## CTHT_0041320, Ring finger-like protein, Chaetomium thermophilum [G0SA81]

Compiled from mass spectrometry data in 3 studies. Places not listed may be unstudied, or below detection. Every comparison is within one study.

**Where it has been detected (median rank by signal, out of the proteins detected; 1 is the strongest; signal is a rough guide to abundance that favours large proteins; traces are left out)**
cultured cells; no. 1700 of 5000 (1 study)
mycelium; no. 1900 of 3700 (1 study)

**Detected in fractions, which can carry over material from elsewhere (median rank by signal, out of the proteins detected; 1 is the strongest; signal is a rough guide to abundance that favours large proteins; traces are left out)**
cultured cells, high-molecular-weight SEC fractions; no. 660 of 3000 (1 study)